== nudF (Hydrolase, NUDIX family) in Clostridioides difficile ==

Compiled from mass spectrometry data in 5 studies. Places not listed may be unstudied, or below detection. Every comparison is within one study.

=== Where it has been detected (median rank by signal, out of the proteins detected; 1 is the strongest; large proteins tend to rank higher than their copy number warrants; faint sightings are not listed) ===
- spores  rank 300 of 1100 (1 study)
- cultured cells  rank 510 of 1600 (3 studies, 400 to 730)
- cultured cells (Clostridioides difficile with Agathobacter rectalis)  rank 900 of 1700 (1 study)

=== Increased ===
- spores of Clostridioides difficile 630 vs vegetative cells of Clostridioides difficile 630 grown in culture | spores vs vegetative cells | 6.1× (n=3)